**Anamorsin (CIAPIN1), Sus scrofa**

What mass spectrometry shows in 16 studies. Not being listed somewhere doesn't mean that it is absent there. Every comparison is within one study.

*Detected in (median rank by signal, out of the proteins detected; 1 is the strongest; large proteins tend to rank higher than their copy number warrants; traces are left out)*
pancreatic ductal organoids	rank 970 of 8300 (1 study)
duodenum	rank 790 of 3500 (1 study)
cerebral cortex	rank 1200 of 4600 (1 study)
kidney	rank 1200 of 3300 (1 study)
heart left ventricle	rank 1500 of 3500 (1 study)
left ventricle	rank 1800 of 5000 (1 study)
liver	rank 1900 of 5600 (1 study)
lung	rank 2000 of 6100 (1 study)
caudate nucleus	rank 1900 of 5100 (1 study)
pancreas	rank 2200 of 6500 (2 studies, 2100 to 2200)
right ventricle	rank 1900 of 5000 (1 study)
left atrium	rank 2100 of 5200 (1 study)
right atrium	rank 2200 of 5200 (1 study)
lung	rank 2100 of 4600 (1 study)
proximal colon	rank 1900 of 3500 (1 study)
skeletal muscle	rank 1900 of 3000 (1 study)
peripheral blood mononuclear cells	rank 1900 of 2800 (1 study)
longissimus dorsi muscle	rank 2600 of 5100 (1 study)
anterior pituitary cells	rank 3100 of 6400 (1 study)
endometrium	rank 2800 of 5100 (1 study)